Schizosaccharomyces pombe chr4 (Chitin synthase regulatory factor 4) [O94614]

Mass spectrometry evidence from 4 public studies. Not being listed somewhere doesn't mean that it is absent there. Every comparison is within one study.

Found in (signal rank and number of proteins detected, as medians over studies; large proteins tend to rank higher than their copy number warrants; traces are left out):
cultured cells — rank 1300 of 3000 (2 studies, 1100 to 1500)

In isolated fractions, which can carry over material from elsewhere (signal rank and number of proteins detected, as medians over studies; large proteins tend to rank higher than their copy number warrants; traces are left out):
cultured cells, culture medium — rank 330 of 2800 (1 study)

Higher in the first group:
thiamine (3 h, slp1 repression) vs no thiamine (3 h) — fission yeast p41-nmt1:slp1 cells grown in EMM — 1.6× (n=4)
thiamine (4 h, slp1 repression) vs 0 h — fission yeast p41-nmt1:slp1 cells grown in EMM — 2.3× (n=4)
thiamine (5 h, slp1 repression) vs 0 h — fission yeast p41-nmt1:slp1 cells grown in EMM — 2.3× (n=4)
thiamine (6 h, slp1 repression) vs 0 h — fission yeast p41-nmt1:slp1 cells grown in EMM — 3.2× (n=4)
phosphate starvation for 12 h vs phosphate-replete medium — culture medium of Schizosaccharomyces pombe cells grown in defined synthetic medium for 12 h — 6.7× (n=3)

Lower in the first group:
phosphate-free medium for 24 h vs before starvation — Schizosaccharomyces pombe whole-cell lysates — 1.4×